# PC 16:0_17:0

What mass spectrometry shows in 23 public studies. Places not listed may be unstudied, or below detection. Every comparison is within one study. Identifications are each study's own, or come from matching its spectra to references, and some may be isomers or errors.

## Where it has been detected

- left ventricle (Homo sapiens) — 2 studies
- brain (Mus musculus) — 2 studies
- basal ganglia (Mus musculus) — 2 studies
- cerebellum (Mus musculus) — 2 studies
- cerebral cortex (Mus musculus) — 2 studies
- hippocampus (Mus musculus) — 2 studies
- hypothalamus (Mus musculus) — 2 studies
- medulla (Mus musculus) — 2 studies
- midbrain (Mus musculus) — 2 studies
- olfactory bulb (Mus musculus) — 2 studies
- pons (Mus musculus) — 2 studies
- thalamus (Mus musculus) — 2 studies
- skeletal muscle (Danio rerio) — 1 study
- HEK293 cells (Homo sapiens) — 1 study
- dried blood spots (Homo sapiens) — 1 study
- blood serum (Homo sapiens) — 1 study
- dedifferentiated liposarcoma cells (Homo sapiens) — 1 study
- subcutaneous adipose tissue (Homo sapiens) — 1 study
- visceral adipose tissue (Homo sapiens) — 1 study
- A375 cells (Homo sapiens) — 1 study
- aortic valve (Homo sapiens) — 1 study
- U2OS cells (Homo sapiens) — 1 study
- MIA PaCa-2 cells (Homo sapiens) — 1 study
- RCC4 cells (Homo sapiens) — 1 study
- dorsolateral prefrontal cortex (Homo sapiens) — 1 study
- brain (Mesocricetus auratus) — 1 study
- eye (Mus musculus) — 1 study
- kidney (Mus musculus) — 1 study
- small intestine (Mus musculus) — 1 study
- adipose tissue (Mus musculus) — 1 study
- heart (Mus musculus) — 1 study
- bone marrow-derived macrophages (Mus musculus) — 1 study
- liver (Mus musculus) — 1 study

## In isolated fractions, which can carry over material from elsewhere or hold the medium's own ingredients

- SK-MEL-28 cells, extracellular vesicles (Homo sapiens) — 1 study
- endothelial cells, extracellular vesicles (Mus musculus) — 1 study
- skeletal muscle, mitochondria (Mus musculus) — 1 study

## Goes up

- vemurafenib-resistant vs parental — human A375 melanoma cells — 1.9x (n=4)

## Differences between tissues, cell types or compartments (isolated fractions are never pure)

- cerebellum vs cerebral cortex — brain regions of 92-week-old wild-type C57BL/6N mice — 1.9x lower (n=16)